**PE P-30:0**

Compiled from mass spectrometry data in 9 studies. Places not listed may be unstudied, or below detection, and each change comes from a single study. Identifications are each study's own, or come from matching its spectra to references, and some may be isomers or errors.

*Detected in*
sciatic nerve (Mus musculus) | 3 studies
blood plasma (Mus musculus) | 2 studies
GSC 8-11 cells (Homo sapiens) | 1 study
skeletal muscle (Homo sapiens) | 1 study
muscle (Homo sapiens) | 1 study
22Rv1 cells (Homo sapiens) | 1 study
kidney (Mus musculus) | 1 study
retina (Mus musculus) | 1 study
dorsal root ganglion (Mus musculus) | 1 study
macrophages (Mus musculus) | 1 study
skeletal muscle (Mus musculus) | 1 study
distal colon (Rattus norvegicus) | 1 study

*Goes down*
db/db diabetic vs db/m control, in sciatic nerve of mice: 1.6-fold (n=10)